**UDP-glucose 6-dehydrogenase AglM (aglM), Haloferax volcanii [D4GYH5]**

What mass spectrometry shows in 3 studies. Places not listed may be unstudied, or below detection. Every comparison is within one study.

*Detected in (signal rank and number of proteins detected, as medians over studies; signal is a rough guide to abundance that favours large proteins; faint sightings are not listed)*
* cultured cells  #400 of 2100 (2 studies, 330 to 470)

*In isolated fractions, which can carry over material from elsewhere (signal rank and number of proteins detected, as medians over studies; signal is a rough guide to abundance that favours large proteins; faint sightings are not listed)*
* cultured cells, soluble fraction  #370 of 2200 (1 study)
* cultured cells, membranes  #670 of 2200 (1 study)